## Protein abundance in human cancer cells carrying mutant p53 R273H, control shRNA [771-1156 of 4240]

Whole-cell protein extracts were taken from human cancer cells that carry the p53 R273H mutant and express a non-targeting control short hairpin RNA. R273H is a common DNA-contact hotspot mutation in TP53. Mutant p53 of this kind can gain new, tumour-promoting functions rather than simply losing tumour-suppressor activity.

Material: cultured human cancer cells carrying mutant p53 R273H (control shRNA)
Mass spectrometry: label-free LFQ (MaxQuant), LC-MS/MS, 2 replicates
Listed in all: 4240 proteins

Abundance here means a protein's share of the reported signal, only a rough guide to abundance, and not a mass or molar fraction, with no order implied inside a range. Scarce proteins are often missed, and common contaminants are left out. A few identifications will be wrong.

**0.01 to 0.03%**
Alanine--tRNA ligase, cytoplasmic (AARS1); ATP-binding cassette sub-family E member 1 (ABCE1); ATP-binding cassette sub-family F member 1 (ABCF1); 3-ketoacyl-CoA thiolase, mitochondrial (ACAA2); Golgi resident protein GCP60 (ACBD3); ATP-citrate synthase (ACLY); Acyl-coenzyme A thioesterase 9, mitochondrial (ACOT9); Fatty acid CoA ligase Acsl3 (ACSL3); Alpha-centractin (ACTR1A); Actin-related protein 2 (ACTR2); Disintegrin and metalloproteinase domain-containing protein 10 (ADAM10); Proteasomal ubiquitin receptor ADRM1 (ADRM1); Mitochondrial inner membrane m-AAA protease component AFG3L2 (AFG3L2); Acylglycerol kinase, mitochondrial (AGK); Activator of 90 kDa heat shock protein ATPase homolog 1 (AHSA1); Aminoacyl tRNA synthase complex-interacting multifunctional protein 1 (AIMP1); Aminoacyl tRNA synthase complex-interacting multifunctional protein 2 (AIMP2); RAC-beta serine/threonine-protein kinase (AKT2); Acidic leucine-rich nuclear phosphoprotein 32 family member B (ANP32B); AP-2 complex subunit alpha-2 (AP2A2); Apolipoprotein E (APOE); ADP-ribosylation factor 1 (ARF1/ARF3); ADP-ribosylation factor 5 (ARF5).
Rho GDP-dissociation inhibitor 1 (ARHGDIA); AT-rich interactive domain-containing protein 1A (ARID1A); ADP-ribosylation factor-like protein 6-interacting protein 1 (ARL6IP1); Actin-related protein 2/3 complex subunit 3 (ARPC3); ATPase family AAA domain-containing protein 3A (ATAD3A); Sodium/potassium-transporting ATPase subunit beta-3 (ATP1B3); ATP synthase subunit epsilon-like protein, mitochondrial (ATP5F1EP2/ATP5F1E); ATPase inhibitor, mitochondrial (ATP5IF1); ATP synthase peripheral stalk subunit F6, mitochondrial (ATP5PF); Ataxin-2-like protein (ATXN2L); Beta-2-microglobulin (B2M); Large proline-rich protein BAG6 (BAG6); BRCA2 and CDKN1A-interacting protein (BCCIP); Transcription factor BTF3 (BTF3); Macrophage-capping protein (CAPG); Calpain small subunit 1 (CAPNS1); Caprin-1 (CAPRIN1); F-actin-capping protein subunit alpha-1 (CAPZA1); Cysteine--tRNA ligase, cytoplasmic (CARS1); Cell cycle and apoptosis regulator protein 2 (CCAR2); CD151 antigen (CD151); CD70 antigen (CD70); Hsp90 co-chaperone Cdc37 (CDC37).
Cyclin-dependent kinase 1 (CDK1); Cyclin-dependent kinase 11B (CDK11B); CCAAT/enhancer-binding protein zeta (CEBPZ); Ceramide synthase 2 (CERS2); Cysteine and histidine-rich domain-containing protein 1 (CHORDC1); Chromatin target of PRMT1 protein (CHTOP); Cytoskeleton-associated protein 5 (CKAP5); Creatine kinase U-type, mitochondrial (CKMT1A); CAP-Gly domain-containing linker protein 2 (CLIP2); Mitochondrial disaggregase (CLPB); Clathrin light chain A (CLTA); Cytosolic non-specific dipeptidase (CNDP2); Collagen alpha-1(XVIII) chain (COL18A1); Collagen alpha-1(I) chain (COL1A1); Catechol O-methyltransferase (COMT); COP9 signalosome complex subunit 2 (COPS2); Cytochrome c oxidase copper chaperone (COX17); Cytochrome c oxidase subunit 5B, mitochondrial (COX5B); Cytochrome c oxidase subunit 6C (COX6C); Cleavage and polyadenylation specificity factor subunit 6 (CPSF6); Cysteine-rich protein 1 (CRIP1); Quinone oxidoreductase (CRYZ); Cold shock domain-containing protein E1 (CSDE1).
Casein kinase II subunit beta (CSNK2B); Cystatin-B (CSTB); Cleavage stimulation factor subunit 2 (CSTF2); C-terminal-binding protein 2 (CTBP2); Lysosomal protective protein (CTSA); Cathepsin B (CTSB); Cullin-4B (CUL4B); NADH-cytochrome b5 reductase 3 (CYB5R3); Small ribosomal subunit protein mS29 (DAP3); DAZ-associated protein 1 (DAZAP1); Acyl-CoA-binding protein (DBI); Dynactin subunit 1 (DCTN1); Probable ATP-dependent RNA helicase DDX10 (DDX10); ATP-dependent RNA helicase DDX18 (DDX18); Probable ATP-dependent RNA helicase DDX27 (DDX27); ATP-dependent RNA helicase DDX39A (DDX39A); ATP-dependent RNA helicase DDX42 (DDX42); Probable ATP-dependent RNA helicase DDX47 (DDX47); ATP-dependent RNA helicase DDX50 (DDX50); Probable ATP-dependent RNA helicase DDX6 (DDX6); DNA fragmentation factor subunit alpha (DFFA); Delta(24)-sterol reductase (DHCR24); Dihydrolipoyllysine-residue succinyltransferase component of 2-oxoglutarate dehydrogenase complex, mitochondrial (DLST).
DnaJ homolog subfamily A member 2 (DNAJA2); DnaJ homolog subfamily A member 3, mitochondrial (DNAJA3); DnaJ homolog subfamily B member 1 (DNAJB1); DnaJ homolog subfamily C member 13 (DNAJC13); DnaJ homolog subfamily C member 3 (DNAJC3); DNA (cytosine-5)-methyltransferase 1 (DNMT1); Thymidylate kinase (DTYMK); EH domain-containing protein 1 (EHD1); Eukaryotic translation initiation factor 3 subunit G (EIF3G); Eukaryotic translation initiation factor 3 subunit J (EIF3J); Eukaryotic translation initiation factor 3 subunit K (EIF3K); Eukaryotic translation initiation factor 3 subunit M (EIF3M); Eukaryotic translation initiation factor 5 (EIF5); Zinc phosphodiesterase ELAC protein 2 (ELAC2); Elongin-B (ELOB); Echinoderm microtubule-associated protein-like 4 (EML4); Endoplasmic reticulum resident protein 44 (ERP44); ESF1 homolog (ESF1); Extended synaptotagmin-2 (ESYT2); Eukaryotic peptide chain release factor subunit 1 (ETF1); Electron transfer flavoprotein subunit beta (ETFB); Protein FAM162A (FAM162A); Phenylalanine--tRNA ligase alpha subunit (FARSA).
Phenylalanine--tRNA ligase beta subunit (FARSB); RNA 2'-O-methyltransferase FBLL1 (FBLL1); Four and a half LIM domains protein 2 (FHL2); Peptidyl-prolyl cis-trans isomerase FKBP10 (FKBP10); Peptidyl-prolyl cis-trans isomerase FKBP2 (FKBP2); Flotillin-1 (FLOT1); pre-rRNA 2'-O-ribose RNA methyltransferase FTSJ3 (FTSJ3); Far upstream element-binding protein 3 (FUBP3); Ras GTPase-activating protein-binding protein 2 (G3BP2); Glutamine amidotransferase-like class 1 domain-containing protein 3, mitochondrial (GATD3); Rab GDP dissociation inhibitor alpha (GDI1); Guanine nucleotide-binding protein G(I)/G(S)/G(T) subunit beta-1 (GNB1); Guanine nucleotide-binding protein-like 3 (GNL3); N-acetylglucosamine-6-sulfatase (GNS); Golgi reassembly-stacking protein 2 (GORASP2); Aspartate aminotransferase, cytoplasmic (GOT1); Glycerol-3-phosphate dehydrogenase, mitochondrial (GPD2); Glyoxylate reductase/hydroxypyruvate reductase (GRHPR); Eukaryotic peptide chain release factor GTP-binding subunit ERF3A (GSPT1); Glutathione S-transferase Mu 3 (GSTM3); Histone H1.3 (H1-3); Histone deacetylase 1 (HDAC1); Beta-hexosaminidase subunit alpha (HEXA).
Adenosine 5'-monophosphoramidase HINT1 (HINT1); High mobility group protein HMGI-C (HMGA2); High mobility group protein B3 (HMGB3); Heme oxygenase 2 (HMOX2); Hippocalcin-like protein 1 (HPCAL1/HPCA); Very-long-chain 3-oxoacyl-CoA reductase (HSD17B12); 17S U2 SnRNP complex component HTATSF1 (HTATSF1); Isoleucine--tRNA ligase, cytoplasmic (IARS1); Isocitrate dehydrogenase [NADP], mitochondrial (IDH2); Insulin-like growth factor 2 mRNA-binding protein 1 (IGF2BP1); Insulin-like growth factor 2 mRNA-binding protein 2 (IGF2BP2); Inhibitor of nuclear factor kappa-B kinase-interacting protein (IKBIP); 2-hydroxyacyl-CoA lyase 2 (ILVBL); Inverted formin-2 (INF2); Importin-4 (IPO4); Integrin alpha-3 (ITGA3); Integrin alpha-6 (ITGA6); Integrin alpha-V (ITGAV); Inositol 1,4,5-trisphosphate-gated calcium channel ITPR3 (ITPR3); Jupiter microtubule associated homolog 1 (JPT1); Junction plakoglobin (JUP); Lysine-specific histone demethylase 1A (KDM1A); Kinesin-like protein KIF23 (KIF23).
Kinesin-1 heavy chain (KIF5B); KRR1 small subunit processome component homolog (KRR1); La-related protein 1 (LARP1); LIM and SH3 domain protein 1 (LASP1); Protein ERGIC-53 (LMAN1); Vesicular integral-membrane protein VIP36 (LMAN2); Alpha-2-macroglobulin receptor-associated protein (LRPAP1); Leucine-rich repeat-containing protein 40 (LRRC40); Leucine-rich repeat-containing protein 47 (LRRC47); Luc7-like protein 3 (LUC7L3); Cation-dependent mannose-6-phosphate receptor (M6PR); Protein mago nashi homolog (MAGOH); Mesencephalic astrocyte-derived neurotrophic factor (MANF); Methionine--tRNA ligase, cytoplasmic (MARS1); Membrane-bound acylglycerophosphatidylinositol O-acyltransferase MBOAT7 (MBOAT7); Methylcrotonoyl-CoA carboxylase beta chain, mitochondrial (MCCC2); LRP chaperone MESD (MESD); Methionine aminopeptidase 1 (METAP1); Methionine aminopeptidase 2 (METAP2); Lactadherin (MFGE8); Mannosyl-oligosaccharide glucosidase (MOGS); Double-strand break repair protein MRE11 (MRE11); Small ribosomal subunit protein uS12m (MRPS12).
Small ribosomal subunit protein mS22 (MRPS22); Small ribosomal subunit protein mS27 (MRPS27); Small ribosomal subunit protein uS5m (MRPS5); Small ribosomal subunit protein uS7m (MRPS7); Small ribosomal subunit protein uS9m (MRPS9); DNA mismatch repair protein Msh2 (MSH2); DNA mismatch repair protein Msh6 (MSH6); Cytochrome c oxidase subunit 2 (MT-CO2); Metastasis-associated protein MTA2 (MTA2); Protein LYRIC (MTDH); Monofunctional C1-tetrahydrofolate synthase, mitochondrial (MTHFD1L); Bifunctional methylenetetrahydrofolate dehydrogenase/cyclohydrolase, mitochondrial (MTHFD2); Myeloid-associated differentiation marker (MYADM); Myeloid-derived growth factor (MYDGF); Myelin expression factor 2 (MYEF2); Myosin regulatory light chain 12A (MYL12A/MYL12B); Unconventional myosin-VI (MYO6); Asparagine--tRNA ligase, cytoplasmic (NARS1); RNA cytidine acetyltransferase (NAT10); Nuclear cap-binding protein subunit 1 (NCBP1); BOS complex subunit NCLN (NCLN); NADH dehydrogenase [ubiquinone] 1 alpha subcomplex assembly factor 2 (NDUFAF2); NADH dehydrogenase [ubiquinone] 1 beta subcomplex subunit 10 (NDUFB10).
NADH dehydrogenase [ubiquinone] iron-sulfur protein 2, mitochondrial (NDUFS2); NADH dehydrogenase [ubiquinone] iron-sulfur protein 3, mitochondrial (NDUFS3); NADH dehydrogenase [ubiquinone] flavoprotein 1, mitochondrial (NDUFV1); MKI67 FHA domain-interacting nucleolar phosphoprotein (NIFK); Protein NipSnap homolog 2 (NIPSNAP2); Nucleolar complex protein 2 homolog (NOC2L); Nucleolar protein 6 (NOL6); NPC intracellular cholesterol transporter 2 (NPC2); Nuclear protein localization protein 4 homolog (NPLOC4); Nucleoplasmin-3 (NPM3); Vesicle-fusing ATPase (NSF); Nucleobindin-1 (NUCB1); Cleavage and polyadenylation specificity factor subunit 5 (NUDT21); Nuclear pore complex protein Nup153 (NUP153); Nuclear pore complex protein Nup155 (NUP155); OCIA domain-containing protein 1 (OCIAD1); OCIA domain-containing protein 2 (OCIAD2); Obg-like ATPase 1 (OLA1); Prolyl 3-hydroxylase 1 (P3H1); Prolyl 4-hydroxylase subunit alpha-1 (P4HA1); Polyadenylate-binding protein 4 (PABPC4); Polyadenylate-binding protein 2 (PABPN1); Platelet-activating factor acetylhydrolase IB subunit beta (PAFAH1B1).
Serine/threonine-protein kinase PAK 2 (PAK2); PEST proteolytic signal-containing nuclear protein (PCNP); Choline-phosphate cytidylyltransferase A (PCYT1A); Programmed cell death 6-interacting protein (PDCD6IP); Pyruvate dehydrogenase E1 component subunit beta, mitochondrial (PDHB); Sister chromatid cohesion protein PDS5 homolog A (PDS5A); Phosphatidylethanolamine-binding protein 1 (PEBP1); 6-phosphogluconate dehydrogenase, decarboxylating (PGD); Membrane-associated progesterone receptor component 1 (PGRMC1); PHD finger protein 6 (PHF6); D-3-phosphoglycerate dehydrogenase (PHGDH); Proteolipid protein 2 (PLP2); Pleiotropic regulator 1 (PLRG1); Mitochondrial-processing peptidase subunit alpha (PMPCA); Mitochondrial-processing peptidase subunit beta (PMPCB); Pinin (PNN); GDP-fucose protein O-fucosyltransferase 1 (POFUT1); Polymerase delta-interacting protein 2 (POLDIP2); DNA-directed RNA polymerase II subunit RPB1 (POLR2A); Ribonucleases P/MRP protein subunit POP1 (POP1); Peptidyl-prolyl cis-trans isomerase F, mitochondrial (PPIF); Serine/threonine-protein phosphatase 2A catalytic subunit alpha isoform (PPP2CA); Palmitoyl-protein thioesterase 1 (PPT1).
cAMP-dependent protein kinase type I-alpha regulatory subunit (PRKAR1A); U4/U6 small nuclear ribonucleoprotein Prp3 (PRPF3); U4/U6 small nuclear ribonucleoprotein Prp4 (PRPF4); Protein PRRC2C (PRRC2C); Proteasome subunit beta type-4 (PSMB4); Proteasome subunit beta type-6 (PSMB6); Proteasome subunit beta type-7 (PSMB7); 26S proteasome non-ATPase regulatory subunit 12 (PSMD12); 26S proteasome non-ATPase regulatory subunit 14 (PSMD14); 26S proteasome non-ATPase regulatory subunit 4 (PSMD4); 26S proteasome non-ATPase regulatory subunit 6 (PSMD6); 26S proteasome non-ATPase regulatory subunit 7 (PSMD7); Paxillin (PXN); Pyrroline-5-carboxylate reductase 1, mitochondrial (PYCR1); Pyrroline-5-carboxylate reductase 2 (PYCR2); Glutamine--tRNA ligase (QARS1); Ras-related protein Rab-14 (RAB14); Ras-related protein Rab-1B (RAB1B); Ras-related protein Rab-21 (RAB21); Ras-related protein Rab-5C (RAB5C); UV excision repair protein RAD23 homolog B (RAD23B); mRNA export factor RAE1 (RAE1); Histone-binding protein RBBP7 (RBBP7).
RNA-binding protein 28 (RBM28); RNA-binding protein 39 (RBM39); Reticulocalbin-2 (RCN2); Radixin (RDX); Telomere-associated protein RIF1 (RIF1); E3 ubiquitin-protein ligase BRE1A (RNF20); E3 ubiquitin-protein ligase RNF213 (RNF213); Replication protein A 32 kDa subunit (RPA2); Ribosome production factor 2 homolog (RPF2); Large ribosomal subunit protein eL38 (RPL38); Small ribosomal subunit protein uS14 (RPS29); Ribosomal RNA processing protein 1 homolog A (RRP1); Ribosome biogenesis regulatory protein homolog (RRS1); RNA transcription, translation and transport factor protein (RTRAF); Protein S100-A4 (S100A4); Phosphatidylinositol-3-phosphatase SAC1 (SACM1L); U4/U6.U5 tri-snRNP-associated protein 1 (SART1); Stromal cell-derived factor 2 (SDF2); Succinate dehydrogenase [ubiquinone] iron-sulfur subunit, mitochondrial (SDHB); Protein transport protein Sec23A (SEC23A); Protein transport protein Sec61 subunit beta (SEC61B); Translocation protein SEC62 (SEC62); Semaphorin-4B (SEMA4B).
Septin-2 (SEPTIN2); Septin-7 (SEPTIN7); Splicing factor 3B subunit 4 (SF3B4); Sideroflexin-1 (SFXN1); S-phase kinase-associated protein 1 (SKP1); Solute carrier family 12 member 7 (SLC12A7); Mitochondrial 2-oxoglutarate/malate carrier protein (SLC25A11); Solute carrier family 2, facilitated glucose transporter member 1 (SLC2A1); SAFB-like transcription modulator (SLTM); Structural maintenance of chromosomes protein 2 (SMC2); U5 small nuclear ribonucleoprotein 40 kDa protein (SNRNP40); U2 small nuclear ribonucleoprotein A' (SNRPA1); U2 small nuclear ribonucleoprotein B'' (SNRPB2); U1 small nuclear ribonucleoprotein C (SNRPC); Small nuclear ribonucleoprotein E (SNRPE); Small nuclear ribonucleoprotein F (SNRPF); Small nuclear ribonucleoprotein G (SNRPG/SNRPGP15); SNW domain-containing protein 1 (SNW1); Sorting nexin-3 (SNX3); Protein SON (SON); Signal peptidase complex subunit 2 (SPCS2); Serine palmitoyltransferase 1 (SPTLC1); Sorcin (SRI).
Signal recognition particle 14 kDa protein (SRP14); Signal recognition particle subunit SRP68 (SRP68); Signal recognition particle subunit SRP72 (SRP72); Signal recognition particle receptor subunit alpha (SRPRA); Signal recognition particle receptor subunit beta (SRPRB); Serine/arginine-rich splicing factor 10 (SRSF10); Stathmin (STMN1); Serine-threonine kinase receptor-associated protein (STRAP); Dolichyl-diphosphooligosaccharide--protein glycosyltransferase subunit STT3B (STT3B); Succinate--CoA ligase [ADP/GDP-forming] subunit alpha, mitochondrial (SUCLG1); Succinate--CoA ligase [GDP-forming] subunit beta, mitochondrial (SUCLG2); Protein SGT1 homolog (SUGT1); Small ubiquitin-related modifier 1 (SUMO1); Small ubiquitin-related modifier 2 (SUMO2); SUN domain-containing protein 1 (SUN1); Tubulin-folding cofactor B (TBCB); Transducin beta-like protein 2 (TBL2); Transducin beta-like protein 3 (TBL3); FAST kinase domain-containing protein 4 (TBRG4); THO complex subunit 2 (THOC2); Nucleolysin TIAR (TIAL1); Mitochondrial import inner membrane translocase subunit Tim8 A (TIMM8A); Mitochondrial import inner membrane translocase subunit Tim9 (TIMM9).
Transmembrane 9 superfamily member 3 (TM9SF3); Transmembrane 9 superfamily member 4 (TM9SF4); Transmembrane emp24 domain-containing protein 10 (TMED10); Thioredoxin-related transmembrane protein 1 (TMX1); Transportin-1 (TNPO1); Tripeptidyl-peptidase 1 (TPP1); E3 ubiquitin-protein ligase TRIM4 (TRIM4); Elongation factor Ts, mitochondrial (TSFM); Pre-rRNA-processing protein TSR1 homolog (TSR1); Titin (TTN); Tubulin alpha-1C chain (TUBA1C); Tubulin beta-3 chain (TUBB3); Tubulin beta-8 chain (TUBB8); Thioredoxin (TXN); Thioredoxin domain-containing protein 12 (TXNDC12); Thioredoxin reductase 1, cytoplasmic (TXNRD1); U2 snRNP-associated SURP motif-containing protein (U2SURP); Ubiquitin-conjugating enzyme E2 L3 (UBE2L3/UBE2L5); Ubiquitin-conjugating enzyme E2 N (UBE2N/UBE2NL); Ubiquitin-conjugating enzyme E2 variant 1 (UBE2V1); Nucleolar transcription factor 1 (UBTF); Regulator of nonsense transcripts 1 (UPF1); Uridine phosphorylase 1 (UPP1).
General vesicular transport factor p115 (USO1); Ubiquitin carboxyl-terminal hydrolase 39 (USP39); U3 small nucleolar RNA-associated protein 14 homolog A (UTP14A); U3 small nucleolar RNA-associated protein 18 homolog (UTP18); Small subunit processome component 20 homolog (UTP20); Vesicle-associated membrane protein 3 (VAMP3); Vesicle-associated membrane protein-associated protein B/C (VAPB); Non-selective voltage-gated ion channel VDAC3 (VDAC3); WD repeat-containing protein 3 (WDR3); WD repeat-containing protein 36 (WDR36); Exportin-5 (XPO5); Tyrosine--tRNA ligase, cytoplasmic (YARS1); 14-3-3 protein eta (YWHAH); Zinc finger RNA-binding protein (ZFR); Zinc finger MYM-type protein 4 (ZMYM4); BUB3-interacting and GLEBS motif-containing protein ZNF207 (ZNF207); DBIRD complex subunit ZNF326 (ZNF326); Zyxin (ZYX).